Arabidopsis thaliana 3-methyl-2-oxobutanoate hydroxymethyltransferase 1, mitochondrial (KPHMT1) [O82357]

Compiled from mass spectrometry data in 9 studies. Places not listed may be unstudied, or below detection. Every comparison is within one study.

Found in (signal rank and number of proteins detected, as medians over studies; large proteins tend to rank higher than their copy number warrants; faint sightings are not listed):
* cell suspension culture	rank 1900 of 4800 (1 study)
* leaf	rank 2200 of 3700 (1 study)
* whole plant	rank 4000 of 10000 (1 study)
* seed	rank 3700 of 7800 (1 study)
* cultured cells	rank 2900 of 4700 (2 studies, 1400 to 4400)
* seedling	rank 3400 of 6100 (1 study)

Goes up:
* Cvi-0 vs Col-0, imbibed seeds, polysomal fraction, in seeds of Arabidopsis thaliana accession Cvi-0 vs seeds of Arabidopsis thaliana accession Col-0: 3.3× (n=3)

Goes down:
* carbon starvation vs control with carbon, in Arabidopsis thaliana Col-0 plants: 1.6× (n=4)
* nitrogen starvation vs control with nitrogen, in atg5 knockout, in Arabidopsis thaliana plants: 2.4× (n=4)
* nitrogen starvation vs control with nitrogen, in atg7 knockout, in Arabidopsis thaliana plants: 1.8× (n=4)
* nitrogen starvation vs control with nitrogen, in atg8 nine-gene mutant, in Arabidopsis thaliana plants: 1.6× (n=4)